EIF2B2, Eukaryotic translation initiation factor 2B subunit beta, Sus scrofa

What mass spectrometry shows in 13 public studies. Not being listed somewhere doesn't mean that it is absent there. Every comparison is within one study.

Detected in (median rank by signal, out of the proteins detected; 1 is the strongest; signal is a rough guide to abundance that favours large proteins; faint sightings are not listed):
- pancreas	no. 1400 of 6500 (2 studies, 1200 to 1500)
- pancreatic ductal organoids	no. 1700 of 8300 (1 study)
- stomach fundus	no. 1200 of 2400 (1 study)
- endometrium	no. 2000 of 5100 (1 study)
- left ventricle	no. 2200 of 5000 (1 study)
- right ventricle	no. 2200 of 5000 (1 study)
- skeletal muscle	no. 1700 of 3000 (1 study)
- left atrium	no. 2300 of 5200 (1 study)
- right atrium	no. 2300 of 5200 (1 study)
- jejunum	no. 2000 of 3500 (1 study)
- liver	no. 2600 of 5600 (1 study)
- heart left ventricle	no. 2200 of 3500 (1 study)
- kidney	no. 2200 of 3300 (1 study)
- anterior pituitary cells	no. 3400 of 6400 (1 study)
- pituitary gland	no. 3800 of 6400 (1 study)
- longissimus dorsi muscle	no. 3500 of 5100 (1 study)